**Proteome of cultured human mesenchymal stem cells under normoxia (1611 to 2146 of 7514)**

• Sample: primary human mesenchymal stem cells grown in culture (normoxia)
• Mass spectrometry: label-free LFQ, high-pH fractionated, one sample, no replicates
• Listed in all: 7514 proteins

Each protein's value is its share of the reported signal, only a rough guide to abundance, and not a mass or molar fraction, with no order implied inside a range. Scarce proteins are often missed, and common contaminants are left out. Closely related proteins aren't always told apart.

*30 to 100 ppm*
gene	protein
AAK1	AP2-associated protein kinase 1
AARSD1	Alanyl-tRNA editing protein Aarsd1
ABCD3	ATP-binding cassette sub-family D member 3
ABCF3	ATP-binding cassette sub-family F member 3
ABI1	Abl interactor 1
ABR	Active breakpoint cluster region-related protein
ABRAXAS2	BRISC complex subunit Abraxas 2
ACAP2	Arf-GAP with coiled-coil, ANK repeat and PH domain-containing protein 2
ACOT2	Acyl-coenzyme A thioesterase 2, mitochondrial
ACOT9	Acyl-coenzyme A thioesterase 9, mitochondrial
ACOX1	Peroxisomal acyl-coenzyme A oxidase 1
ACSL1	Long-chain-fatty-acid--CoA ligase 1
ACSL4	Long-chain-fatty-acid--CoA ligase 4
ADI1	Acireductone dioxygenase
ADNP	Activity-dependent neuroprotector homeobox protein
AFG3L2	Mitochondrial inner membrane m-AAA protease component AFG3L2
AGL	Glycogen debranching enzyme
AGO2	Protein argonaute-2
AHCTF1	Protein ELYS
AKAP13	A-kinase anchor protein 13
AKAP8	A-kinase anchor protein 8
ALDH16A1	Aldehyde dehydrogenase family 16 member A1
ALPL	Alkaline phosphatase, tissue-nonspecific isozyme
ANK2	Ankyrin-2
ANKHD1	Ankyrin repeat and KH domain-containing protein 1
ANKLE2	Ankyrin repeat and LEM domain-containing protein 2
ANP32E	Acidic leucine-rich nuclear phosphoprotein 32 family member E
AP3S1	AP-3 complex subunit sigma-1
APMAP	Adipocyte plasma membrane-associated protein
APOBR	Apolipoprotein B receptor
APPL2	DCC-interacting protein 13-beta
ARF1/ARF3	ADP-ribosylation factor 1
ARFGEF1	Brefeldin A-inhibited guanine nucleotide-exchange protein 1
ARHGAP18	Rho GTPase-activating protein 18
ARHGAP29	Rho GTPase-activating protein 29
ARHGAP35	Rho GTPase-activating protein 35
ARHGEF11	Rho guanine nucleotide exchange factor 11
ARHGEF7	Rho guanine nucleotide exchange factor 7
ARID1A	AT-rich interactive domain-containing protein 1A
ARIH1	E3 ubiquitin-protein ligase ARIH1
ARL6IP5	PRA1 family protein 3
ARPC5L	Actin-related protein 2/3 complex subunit 5-like protein
ARPIN	Arpin
ASAP1	Arf-GAP with SH3 domain, ANK repeat and PH domain-containing protein 1
ASCC3	Activating signal cointegrator 1 complex subunit 3
ASPSCR1	Tether containing UBX domain for GLUT4
ATG3	Ubiquitin-like-conjugating enzyme ATG3
ATG7	Ubiquitin-like modifier-activating enzyme ATG7
ATP13A1	Endoplasmic reticulum transmembrane helix translocase
ATP5PB	ATP synthase peripheral stalk subunit b, mitochondrial
ATP5PD	ATP synthase peripheral stalk subunit d, mitochondrial
ATP6V1C1	V-type proton ATPase subunit C 1
BAX	Apoptosis regulator BAX
BAZ1B	Tyrosine-protein kinase BAZ1B
BCAR1	Breast cancer anti-estrogen resistance protein 1
BCCIP	BRCA2 and CDKN1A-interacting protein
BCL10	B-cell lymphoma/leukemia 10
BICD2	Protein bicaudal D homolog 2
BID	BH3-interacting domain death agonist
BIRC6	Dual E2 ubiquitin-conjugating enzyme/E3 ubiquitin-protein ligase BIRC6
BLMH	Bleomycin hydrolase
BOD1L1	Biorientation of chromosomes in cell division protein 1-like 1
BRIX1	Ribosome biogenesis protein BRX1 homolog
BTAF1	TATA-binding protein-associated factor 172
BZW2	eIF5-mimic protein 1
C1QBP	Complement component 1 Q subcomponent-binding protein, mitochondrial
CAB39	Calcium-binding protein 39
CBFB	Core-binding factor subunit beta
CBX3	Chromobox protein homolog 3
CBX5	Chromobox protein homolog 5
CC2D1A	Coiled-coil and C2 domain-containing protein 1A
CCDC88A	Girdin
CCDC9	Coiled-coil domain-containing protein 9
CCDC93	Coiled-coil domain-containing protein 93
CCN1	CCN family member 1
CDK4	Cyclin-dependent kinase 4
CDK5RAP3	CDK5 regulatory subunit-associated protein 3
CDKN2AIP	CDKN2A-interacting protein
CELF2	CUGBP Elav-like family member 2
CENPF	Centromere protein F
CHMP1B	Charged multivesicular body protein 1b
CHMP5	Charged multivesicular body protein 5
CIAO1	Probable cytosolic iron-sulfur protein assembly protein CIAO1
CIAPIN1	Anamorsin
CKB	Creatine kinase B-type
CLASP1	CLIP-associating protein 1
CLASP2	CLIP-associating protein 2
CLIP2	CAP-Gly domain-containing linker protein 2
CLUH	Clustered mitochondria protein homolog
CNOT3	CCR4-NOT transcription complex subunit 3
COA7	Cytochrome c oxidase assembly factor 7
COASY	Bifunctional coenzyme A synthase
COL4A1	Collagen alpha-1(IV) chain
CORO7	Coronin-7
COX4I1	Cytochrome c oxidase subunit 4 isoform 1, mitochondrial
CPOX	Oxygen-dependent coproporphyrinogen-III oxidase, mitochondrial
CPSF7	Cleavage and polyadenylation specificity factor subunit 7
CRABP2	Cellular retinoic acid-binding protein 2
CROCC	Rootletin
CRYBG1	Beta/gamma crystallin domain-containing protein 1
CSRP2	Cysteine and glycine-rich protein 2
CTHRC1	Collagen triple helix repeat-containing protein 1
CTSA	Lysosomal protective protein
CTSC	Dipeptidyl peptidase 1
CTSL	Procathepsin L
CUL4A	Cullin-4A
CUL7	Cullin-7
CWC15	Spliceosome-associated protein CWC15 homolog
CZIB	CXXC motif containing zinc binding protein
DCAF8	DDB1- and CUL4-associated factor 8
DCTN4	Dynactin subunit 4
DDX18	ATP-dependent RNA helicase DDX18
DDX20	Probable ATP-dependent RNA helicase DDX20
DDX24	ATP-dependent RNA helicase DDX24
DDX50	ATP-dependent RNA helicase DDX50
DECR2	Peroxisomal 2,4-dienoyl-CoA reductase [(3E)-enoyl-CoA-producing]
DFFA	DNA fragmentation factor subunit alpha
DHRS4	Dehydrogenase/reductase SDR family member 4
DHX29	ATP-dependent RNA helicase DHX29
DHX30	ATP-dependent RNA helicase DHX30
DHX36	ATP-dependent DNA/RNA helicase DHX36
DHX38	Pre-mRNA-splicing factor ATP-dependent RNA helicase PRP16
DIAPH3	Protein diaphanous homolog 3
DIDO1	Death-inducer obliterator 1
DLG5	Disks large homolog 5
DNAJB1	DnaJ homolog subfamily B member 1
DNAJC2	DnaJ homolog subfamily C member 2
DNPEP	Aspartyl aminopeptidase
DNTTIP2	Deoxynucleotidyltransferase terminal-interacting protein 2
DOCK10	Dedicator of cytokinesis protein 10
DOK1	Docking protein 1
DRG2	Developmentally-regulated GTP-binding protein 2
DVL2	Segment polarity protein dishevelled homolog DVL-2
EBNA1BP2	Probable rRNA-processing protein EBP2
ECHDC1	Ethylmalonyl-CoA decarboxylase
EEF1E1	Eukaryotic translation elongation factor 1 epsilon-1
EFEMP1	EGF-containing fibulin-like extracellular matrix protein 1
EGLN1	Egl nine homolog 1
EIF2B1	Translation initiation factor eIF2B subunit alpha
EIF2B4	Translation initiation factor eIF2B subunit delta
EIF3M	Eukaryotic translation initiation factor 3 subunit M
EIF4A2	Eukaryotic initiation factor 4A-II
EIF4EBP1	Eukaryotic translation initiation factor 4E-binding protein 1
EIF4G3	Eukaryotic translation initiation factor 4 gamma 3
ELP1	Elongator complex protein 1
EMC1	ER membrane protein complex subunit 1
ENSA	Alpha-endosulfine
EPB41L1	Band 4.1-like protein 1
EPHX1	Epoxide hydrolase 1
EPN1	Epsin-1
EPS15	Epidermal growth factor receptor substrate 15
EPS8L2	Epidermal growth factor receptor kinase substrate 8-like protein 2
ERLIN1	Erlin-1
ETHE1	Persulfide dioxygenase ETHE1, mitochondrial
EXOC1	Exocyst complex component 1
EXOC2	Exocyst complex component 2
EXOC4	Exocyst complex component 4
EXOC5	Exocyst complex component 5
EXOC7	Exocyst complex component 7
EXOSC6	Exosome complex component MTR3
FAF2	FAS-associated factor 2
FAH	Fumarylacetoacetase
FAM114A2	Protein FAM114A2
FAM98A	Protein FAM98A
FARP1	FERM, ARHGEF and pleckstrin domain-containing protein 1
FERMT3	Fermitin family homolog 3
FGF2	Fibroblast growth factor 2
FIP1L1	Pre-mRNA 3'-end-processing factor FIP1
FKBP2	Peptidyl-prolyl cis-trans isomerase FKBP2
FKBP7	Peptidyl-prolyl cis-trans isomerase FKBP7
FKBP8	Peptidyl-prolyl cis-trans isomerase FKBP8
FN3KRP	Ketosamine-3-kinase
FRYL	Protein furry homolog-like
FTSJ3	pre-rRNA 2'-O-ribose RNA methyltransferase FTSJ3
FYCO1	FYVE and coiled-coil domain-containing protein 1
GAK	Cyclin-G-associated kinase
GALM	Galactose mutarotase
GALNT1	Polypeptide N-acetylgalactosaminyltransferase 1
GATAD2B	Transcriptional repressor p66-beta
GBA1	Lysosomal acid glucosylceramidase
GEMIN5	Gem-associated protein 5
GLB1	Beta-galactosidase
GLUL	Glutamine synthetase
GMDS	GDP-mannose 4,6 dehydratase
GMPPA	Mannose-1-phosphate guanylyltransferase regulatory subunit alpha
GMPPB	Mannose-1-phosphate guanylyltransferase catalytic subunit beta
GMPR2	GMP reductase 2
GNB4	Guanine nucleotide-binding protein subunit beta-4
GNL1	Guanine nucleotide-binding protein-like 1
GNPNAT1	Glucosamine 6-phosphate N-acetyltransferase
GNS	N-acetylglucosamine-6-sulfatase
GOLGA5	Golgin subfamily A member 5
GPD2	Glycerol-3-phosphate dehydrogenase, mitochondrial
GPHN	Gephyrin
GPSM1	G-protein-signaling modulator 1
GPX1	Glutathione peroxidase 1
GRN	Progranulin
GSDME	Gasdermin-E
GSTM3	Glutathione S-transferase Mu 3
GTPBP1	GTP-binding protein 1
H1-10	Histone H1.10
H6PD	GDH/6PGL endoplasmic bifunctional protein
HEBP2	Heme-binding protein 2
HECTD1	E3 ubiquitin-protein ligase HECTD1
HEXB	Beta-hexosaminidase subunit beta
HIP1	Huntingtin-interacting protein 1
HLA-A	HLA class I histocompatibility antigen, A alpha chain
HMBS	Porphobilinogen deaminase
HMGB3	High mobility group protein B3
HMGCS1	Hydroxymethylglutaryl-CoA synthase, cytoplasmic
HMOX2	Heme oxygenase 2
HPRT1	Hypoxanthine-guanine phosphoribosyltransferase
HSDL2	Hydroxysteroid dehydrogenase-like protein 2
HSPA14	Heat shock 70 kDa protein 14
HSPA4L	Heat shock 70 kDa protein 4L
HTATSF1	17S U2 SnRNP complex component HTATSF1
IARS2	Isoleucine--tRNA ligase, mitochondrial
IDI1	Isopentenyl-diphosphate Delta-isomerase 1
IGBP1	Immunoglobulin-binding protein 1
IGF2BP3	Insulin-like growth factor 2 mRNA-binding protein 3
IGFBP4	Insulin-like growth factor-binding protein 4
ILVBL	2-hydroxyacyl-CoA lyase 2
IMPDH1	Inosine-5'-monophosphate dehydrogenase 1
INPPL1	Phosphatidylinositol 3,4,5-trisphosphate 5-phosphatase 2
IQGAP2	Ras GTPase-activating-like protein IQGAP2
IRF2BP2	Interferon regulatory factor 2-binding protein 2
IRGQ	Immunity-related GTPase family Q protein
ISOC2	Isochorismatase domain-containing protein 2
IST1	IST1 homolog
IVD	Isovaleryl-CoA dehydrogenase, mitochondrial
KDM3B	Lysine-specific demethylase 3B
KLC2	Kinesin light chain 2
KYAT3	Kynurenine--oxoglutarate transaminase 3
LACTB2	Endoribonuclease LACTB2
LAMA5	Laminin subunit alpha-5
LARP4	La-related protein 4
LARP7	La-related protein 7
LBR	Delta(14)-sterol reductase LBR
LETM1	Mitochondrial proton/calcium exchanger protein
LGALS3	Galectin-3
LIMCH1	LIM and calponin homology domains-containing protein 1
LOX	Protein-lysine 6-oxidase
LRBA	Lipopolysaccharide-responsive and beige-like anchor protein
LSG1	Large subunit GTPase 1 homolog
LSM12	Protein LSM12
LSM7	U6 snRNA-associated Sm-like protein LSm7
LSS	Lanosterol synthase
LUC7L3	Luc7-like protein 3
LYPLA2	Acyl-protein thioesterase 2
MAD1L1	Mitotic spindle assembly checkpoint protein MAD1
MAP1S	Microtubule-associated protein 1S
MAP7D3	MAP7 domain-containing protein 3
MAP9	Microtubule-associated protein 9
MAPK3	Mitogen-activated protein kinase 3
MAPKAPK2	MAP kinase-activated protein kinase 2
MARCKSL1	MARCKS-related protein
MCMBP	Mini-chromosome maintenance complex-binding protein
MEAK7	MTOR-associated protein MEAK7
MESD	LRP chaperone MESD
MFAP1	Microfibrillar-associated protein 1
MMP2	72 kDa type IV collagenase
MMS19	MMS19 nucleotide excision repair protein homolog
MOB1A	MOB kinase activator 1A
MOV10	Helicase MOV-10
MSH2	DNA mismatch repair protein Msh2
MSRB3	Methionine-R-sulfoxide reductase B3
MTHFD2	Bifunctional methylenetetrahydrofolate dehydrogenase/cyclohydrolase, mitochondrial
MVD	Diphosphomevalonate decarboxylase
MYG1	MYG1 exonuclease
MYO1D	Unconventional myosin-Id
NAT10	RNA cytidine acetyltransferase
NBEAL1	Neurobeachin-like protein 1
NCAPH	Condensin complex subunit 2
NCLN	BOS complex subunit NCLN
NDC80	Kinetochore protein NDC80 homolog
NDRG3	Protein NDRG3
NDUFA2	NADH dehydrogenase [ubiquinone] 1 alpha subcomplex subunit 2
NDUFAF2	NADH dehydrogenase [ubiquinone] 1 alpha subcomplex assembly factor 2
NDUFB10	NADH dehydrogenase [ubiquinone] 1 beta subcomplex subunit 10
NDUFS6	NADH dehydrogenase [ubiquinone] iron-sulfur protein 6, mitochondrial
NDUFV1	NADH dehydrogenase [ubiquinone] flavoprotein 1, mitochondrial
NDUFV3	NADH dehydrogenase [ubiquinone] flavoprotein 3, mitochondrial
NECTIN2	Nectin-2
NEK9	Serine/threonine-protein kinase Nek9
NEMF	Ribosome quality control complex subunit NEMF
NFKB1	Nuclear factor NF-kappa-B p105 subunit
NFKB2	Nuclear factor NF-kappa-B p100 subunit
NHLRC2	NHL repeat-containing protein 2
NIPSNAP1	Protein NipSnap homolog 1
NLN	Neurolysin, mitochondrial
NNT	NAD(P) transhydrogenase, mitochondrial
NOC3L	Nucleolar complex protein 3 homolog
NOL6	Nucleolar protein 6
NRBP1	Nuclear receptor-binding protein
NRDC	Nardilysin
NT5C2	Cytosolic purine 5'-nucleotidase
NTM	Neurotrimin
NUBP1	Cytosolic Fe-S cluster assembly factor NUBP1
NUMB	Protein numb homolog
NUP133	Nuclear pore complex protein Nup133
NUP155	Nuclear pore complex protein Nup155
NUP205	Nuclear pore complex protein Nup205
NUP88	Nuclear pore complex protein Nup88
NXN	Nucleoredoxin
OGFR	Opioid growth factor receptor
OGT	UDP-N-acetylglucosamine--peptide N-acetylglucosaminyltransferase 110 kDa subunit
OSBPL8	Oxysterol-binding protein-related protein 8
P3H4	Endoplasmic reticulum protein SC65
PABPN1	Polyadenylate-binding protein 2
PACS1	Phosphofurin acidic cluster sorting protein 1
PARP10	Protein mono-ADP-ribosyltransferase PARP10
PARP4	Protein mono-ADP-ribosyltransferase PARP4
PBRM1	Protein polybromo-1
PCM1	Pericentriolar material 1 protein
PCYT1A	Choline-phosphate cytidylyltransferase A
PDE12	2',5'-phosphodiesterase 12
PDHB	Pyruvate dehydrogenase E1 component subunit beta, mitochondrial
PDS5A	Sister chromatid cohesion protein PDS5 homolog A
PDS5B	Sister chromatid cohesion protein PDS5 homolog B
PES1	Pescadillo homolog
PFDN4	Prefoldin subunit 4
PGAM5	Serine/threonine-protein phosphatase PGAM5, mitochondrial
PHF6	PHD finger protein 6
PI4K2A	Phosphatidylinositol 4-kinase type 2-alpha
PIK3C2A	Phosphatidylinositol 4-phosphate 3-kinase C2 domain-containing subunit alpha
PLCG1	1-phosphatidylinositol 4,5-bisphosphate phosphodiesterase gamma-1
PMPCA	Mitochondrial-processing peptidase subunit alpha
PMPCB	Mitochondrial-processing peptidase subunit beta
PMVK	Phosphomevalonate kinase
PNPO	Pyridoxine-5'-phosphate oxidase
POFUT1	GDP-fucose protein O-fucosyltransferase 1
POGLUT3	Protein O-glucosyltransferase 3
POP1	Ribonucleases P/MRP protein subunit POP1
POR	NADPH--cytochrome P450 reductase
PPFIA1	Liprin-alpha-1
PPIF	Peptidyl-prolyl cis-trans isomerase F, mitochondrial
PPIG	Peptidyl-prolyl cis-trans isomerase G
PPIH	Peptidyl-prolyl cis-trans isomerase H
PPIL1	Peptidyl-prolyl cis-trans isomerase-like 1
PPIL3	Peptidyl-prolyl cis-trans isomerase-like 3
PPIP5K2	Inositol hexakisphosphate and diphosphoinositol-pentakisphosphate kinase 2
PPM1A	Protein phosphatase 1A
PPP1R14B	Protein phosphatase 1 regulatory subunit 14B
PPP1R2/PPP1R2B	Protein phosphatase inhibitor 2
PPP1R8	Nuclear inhibitor of protein phosphatase 1
PPP1R9B	Neurabin-2
PPP2CB	Serine/threonine-protein phosphatase 2A catalytic subunit beta isoform
PPP2R5D	Serine/threonine-protein phosphatase 2A 56 kDa regulatory subunit delta isoform
PPP6C	Serine/threonine-protein phosphatase 6 catalytic subunit
PPP6R1	Serine/threonine-protein phosphatase 6 regulatory subunit 1
PPP6R3	Serine/threonine-protein phosphatase 6 regulatory subunit 3
PRP4K	Serine/threonine-protein kinase PRP4 homolog
PRPF3	U4/U6 small nuclear ribonucleoprotein Prp3
PRPF4	U4/U6 small nuclear ribonucleoprotein Prp4
PSIP1	PC4 and SFRS1-interacting protein
PSMB8	Proteasome subunit beta type-8
PSPH	Phosphoserine phosphatase
PTBP3	Polypyrimidine tract-binding protein 3
PTK2B	Protein-tyrosine kinase 2-beta
PTMS	Parathymosin
PTPN12	Tyrosine-protein phosphatase non-receptor type 12
PTRH2	Peptidyl-tRNA hydrolase 2, mitochondrial
PUM1	Pumilio homolog 1
PURA	Transcriptional activator protein Pur-alpha
PURB	Transcriptional regulator protein Pur-beta
PWP1	Periodic tryptophan protein 1 homolog
PYCR2	Pyrroline-5-carboxylate reductase 2
QDPR	Dihydropteridine reductase
RAB18	Ras-related protein Rab-18
RAB35	Ras-related protein Rab-35
RABEP1	Rab GTPase-binding effector protein 1
RABEP2	Rab GTPase-binding effector protein 2
RALA	Ras-related protein Ral-A
RALB	Ras-related protein Ral-B
RANBP3	Ran-binding protein 3
RASA3	Ras GTPase-activating protein 3
RBM10	RNA-binding protein 10
RBM12	RNA-binding protein 12
RBM15	RNA-binding protein 15
RBM17	Splicing factor 45
RBM27	RNA-binding protein 27
RBM28	RNA-binding protein 28
RBM39	RNA-binding protein 39
RBM8A	RNA-binding protein 8A
RBMS1	RNA-binding motif, single-stranded-interacting protein 1
RBMS2	RNA-binding motif, single-stranded-interacting protein 2
RBX1	E3 ubiquitin-protein ligase RBX1
RDH11	Retinol dehydrogenase 11
REPS1	RalBP1-associated Eps domain-containing protein 1
RILPL1	RILP-like protein 1
RIPK1	Receptor-interacting serine/threonine-protein kinase 1
RNF20	E3 ubiquitin-protein ligase BRE1A
RNF214	RING finger protein 214
RNF40	E3 ubiquitin-protein ligase BRE1B
RPAP3	RNA polymerase II-associated protein 3
RPF2	Ribosome production factor 2 homolog
RPL36AL	Ribosomal protein eL42-like
RRP1	Ribosomal RNA processing protein 1 homolog A
RRP1B	Ribosomal RNA processing protein 1 homolog B
RTF1	RNA polymerase-associated protein RTF1 homolog
RTF2	Replication termination factor 2
S100A6	Protein S100-A6
SACM1L	Phosphatidylinositol-3-phosphatase SAC1
SAFB	Scaffold attachment factor B1
SAMHD1	Deoxynucleoside triphosphate triphosphohydrolase SAMHD1
SAR1B	Small COPII coat GTPase SAR1B
SCCPDH	Saccharopine dehydrogenase-like oxidoreductase
SCYL2	SCY1-like protein 2
SDCBP	Syntenin-1
SEC11A	Signal peptidase complex catalytic subunit SEC11A
SEC24A	Protein transport protein Sec24A
SEC24B	Protein transport protein Sec24B
SEC61A1	Protein transport protein Sec61 subunit alpha isoform 1
SEC63	Translocation protein SEC63 homolog
SELENBP1	Methanethiol oxidase
SEPTIN8	Septin-8
SFXN3	Sideroflexin-3
SH2D4A	SH2 domain-containing protein 4A
SKIC2	Superkiller complex protein 2
SKIC8	Superkiller complex protein 8
SLC1A5	Neutral amino acid transporter B(0)
SLC25A5	ADP/ATP translocase 2
SLC39A7	Zinc transporter SLC39A7
SLFN5	Schlafen family member 5
SLIRP	SRA stem-loop-interacting RNA-binding protein, mitochondrial
SMARCA2	SWI/SNF-related matrix-associated actin-dependent regulator of chromatin subfamily A member 2
SMARCC1	SWI/SNF complex subunit SMARCC1
SMU1	WD40 repeat-containing protein SMU1
SMURF2	E3 ubiquitin-protein ligase SMURF2
SNAP23	Synaptosomal-associated protein 23
SNAP29	Synaptosomal-associated protein 29
SNRPE	Small nuclear ribonucleoprotein E
SNTB2	Beta-2-syntrophin
SORD	Sorbitol dehydrogenase
SPART	Spartin
SQSTM1	Sequestosome-1
SRA1	Steroid receptor RNA activator 1
SRGAP1	SLIT-ROBO Rho GTPase-activating protein 1
SRGAP2/SRGAP2C	SLIT-ROBO Rho GTPase-activating protein 2
SRPK1	SRSF protein kinase 1
SRR	Serine racemase
SRSF10	Serine/arginine-rich splicing factor 10
SRSF11	Serine/arginine-rich splicing factor 11
SRSF5	Serine/arginine-rich splicing factor 5
STIM1	Stromal interaction molecule 1
STK38	Serine/threonine-protein kinase 38
STRN	Striatin
STRN3	Striatin-3
STRN4	Striatin-4
STX5	Syntaxin-5
STXBP3	Syntaxin-binding protein 3
SUMO1	Small ubiquitin-related modifier 1
SUN2	SUN domain-containing protein 2
SUPT5H	Transcription elongation factor SPT5
SUPT6H	Transcription elongation factor SPT6
SVIL	Supervillin
SYNJ2	Synaptojanin-2
SZRD1	SUZ RNA-binding domain-containing
TANC1	Protein TANC1
TATDN1	Deoxyribonuclease TATDN1
TAX1BP3	Tax1-binding protein 3
TBC1D15	TBC1 domain family member 15
TBC1D5	TBC1 domain family member 5
TBCD	Tubulin-specific chaperone D
TBCE	Tubulin-specific chaperone E
TCAF1	TRPM8 channel-associated factor 1
TCEAL3	Transcription elongation factor A protein-like 3
TCF25	Ribosome quality control complex subunit TCF25
TFAM	Transcription factor A, mitochondrial
TGFBI	Transforming growth factor-beta-induced protein ig-h3
TGOLN2	Trans-Golgi network integral membrane protein 2
THOC3	THO complex subunit 3
THUMPD1	THUMP domain-containing protein 1
TIMM44	Mitochondrial import inner membrane translocase subunit TIM44
TIMM9	Mitochondrial import inner membrane translocase subunit Tim9
TIMP1	Metalloproteinase inhibitor 1
TIPRL	TIP41-like protein
TMEM214	Transmembrane protein 214
TMEM43	Transmembrane protein 43
TMX1	Thioredoxin-related transmembrane protein 1
TOMM34	Mitochondrial import receptor subunit TOM34
TOP2A	DNA topoisomerase 2-alpha
TP53I3	Quinone oxidoreductase PIG3
TPP1	Tripeptidyl-peptidase 1
TRAPPC8	Trafficking protein particle complex subunit 8
TRDMT1	tRNA (cytosine(38)-C(5))-methyltransferase
TRIM56	E3 ubiquitin-protein ligase TRIM56
TRIO	Triple functional domain protein
TRIP12	E3 ubiquitin-protein ligase TRIP12
TRIP4	Activating signal cointegrator 1
TRIR	Telomerase RNA component interacting RNase
TRPV1	Transient receptor potential cation channel subfamily V member 1
TSNAX	Translin-associated protein X
TSR1	Pre-rRNA-processing protein TSR1 homolog
TTN	Titin
TUBG1	Tubulin gamma-1 chain
UBE2D3	Ubiquitin-conjugating enzyme E2 D3
UBE2I	SUMO-conjugating enzyme UBC9
UBE2K	Ubiquitin-conjugating enzyme E2 K
UBE2O	(E3-independent) E2 ubiquitin-conjugating enzyme
UBE2Z	Ubiquitin-conjugating enzyme E2 Z
UBE3A	Ubiquitin-protein ligase E3A
UBFD1	Ubiquitin domain-containing protein UBFD1
UBL5	Ubiquitin-like protein 5
UBLCP1	Ubiquitin-like domain-containing CTD phosphatase 1
UBQLN4	Ubiquilin-4
UBR5	E3 ubiquitin-protein ligase UBR5
UCHL5	Ubiquitin carboxyl-terminal hydrolase isozyme L5
UFC1	Ubiquitin-fold modifier-conjugating enzyme 1
UFD1	Ubiquitin recognition factor in ER-associated degradation protein 1
UGGT2	UDP-glucose:glycoprotein glucosyltransferase 2
UQCRFS1	Cytochrome b-c1 complex subunit Rieske, mitochondrial
UQCRH	Cytochrome b-c1 complex subunit 6, mitochondrial
UROD	Uroporphyrinogen decarboxylase
USP15	Ubiquitin carboxyl-terminal hydrolase 15
USP47	Ubiquitin carboxyl-terminal hydrolase 47
UTP14A	U3 small nucleolar RNA-associated protein 14 homolog A
VAC14	Protein VAC14 homolog
VCPIP1	Deubiquitinating protein VCPIP1
VPS11	Vacuolar protein sorting-associated protein 11 homolog
VPS13C	Intermembrane lipid transfer protein VPS13C
VPS16	Vacuolar protein sorting-associated protein 16 homolog
WASF2	Actin-binding protein WASF2
WASH3P/WASH2P	Putative WAS protein family homolog 3
WASL	Actin nucleation-promoting factor WASL
WDR11	WD repeat-containing protein 11
WDR18	WD repeat-containing protein 18
WDR26	WD repeat-containing protein 26
WDR77	Methylosome protein WDR77
XRCC1	DNA repair protein XRCC1
YBX3	Y-box-binding protein 3
YKT6	Synaptobrevin homolog YKT6
YTHDC1	YTH domain-containing protein 1
ZC3H14	Zinc finger CCCH domain-containing protein 14
ZC3H4	Zinc finger CCCH domain-containing protein 4
ZNRD2	Protein ZNRD2